== Sus scrofa PPWD1 (Peptidylprolyl isomerase domain and WD repeat-containing 1) [F1SKT8] ==

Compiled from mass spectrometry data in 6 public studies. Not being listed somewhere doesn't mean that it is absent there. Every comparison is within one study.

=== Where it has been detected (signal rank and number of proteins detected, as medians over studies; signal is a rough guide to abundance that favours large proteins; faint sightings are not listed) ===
* granulosa cells	#1200 of 4300 (1 study)
* pancreatic ductal organoids	#3200 of 8300 (1 study)
* liver	#3200 of 5600 (1 study)
* pancreas	#3700 of 6900 (1 study)
* lung	#3800 of 6100 (1 study)
* anterior pituitary cells	#4000 of 6400 (1 study)